RAB10 – RAB10 protein in Bos taurus

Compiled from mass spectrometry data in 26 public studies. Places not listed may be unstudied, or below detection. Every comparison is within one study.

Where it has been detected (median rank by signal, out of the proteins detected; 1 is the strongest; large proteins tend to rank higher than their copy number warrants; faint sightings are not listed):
kidney	no. 500 of 5200 (1 study)
granulosa cells	no. 630 of 4100 (1 study)
anterior pituitary	no. 610 of 3800 (1 study)
4-6 cell embryo	no. 460 of 1600 (1 study)
8-12 cell embryo	no. 490 of 1600 (1 study)
blastocyst	no. 590 of 2200 (2 studies, 450 to 730)
endometrial epithelial cells	no. 560 of 1700 (1 study)
embryo	no. 600 of 1700 (1 study)
myoblasts	no. 1100 of 4800 (1 study)
MDBK cells (Bos taurus with Caprine alphaherpesvirus 1)	no. 880 of 3100 (1 study)
submandibular gland	no. 880 of 3100 (1 study)
testis	no. 1100 of 4400 (1 study)
MDBK cells	no. 940 of 3100 (1 study)
skeletal muscle	no. 560 of 940 (1 study)
arcuate nucleus	no. 1200 of 4300 (1 study)
milk somatic cells	no. 760 of 1500 (1 study)
cerebral cortex	no. 700 of 1200 (1 study)
cumulus cells	no. 1100 of 2100 (1 study)
rumen epithelium	no. 1300 of 3000 (1 study)
sperm	no. 1100 of 2100 (2 studies, 1100 to 1200)

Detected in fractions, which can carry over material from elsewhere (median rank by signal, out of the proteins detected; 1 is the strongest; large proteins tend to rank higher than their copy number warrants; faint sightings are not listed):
rod outer segments, membranes	no. 110 of 2900 (1 study)
uterine fluid, extracellular vesicles	no. 240 of 2100 (1 study)
BL20 cells, extracellular vesicles (Bos taurus with Theileria annulata)	no. 200 of 810 (1 study)
blood serum, filter-retained particles	no. 280 of 1100 (1 study)
heart, mitochondria	no. 530 of 3500 (1 study)
lens cortex, insoluble fraction	no. 330 of 1200 (1 study)
seminal plasma, extracellular vesicles	no. 500 of 1800 (1 study)

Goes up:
pregnancy month >7 vs month 1-2, in corpus luteum of German Fleckvieh dairy cows: 1.8-fold (n=8)
conventional differentiation medium vs undifferentiated myoblasts in myoblast medium, in primary bovine myoblast lines derived from skeletal muscle and expanded in culture: 1.5-fold (n=2)